# Cavia porcellus FYCO1, Uncharacterized protein

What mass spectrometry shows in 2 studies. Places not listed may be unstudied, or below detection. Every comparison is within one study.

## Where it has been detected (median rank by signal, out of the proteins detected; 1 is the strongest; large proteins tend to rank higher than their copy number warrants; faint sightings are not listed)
- retina	rank 1300 of 6600 (1 study)
- choroid	rank 1600 of 6700 (1 study)
- sclera	rank 3100 of 6100 (1 study)

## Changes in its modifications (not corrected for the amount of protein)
- T787 phosphorylation (XP_013015761.1): aortic constriction plus isoproterenol heart failure vs sham control [left ventricle free wall of guinea pig hearts]: 1.5× lower (n=4)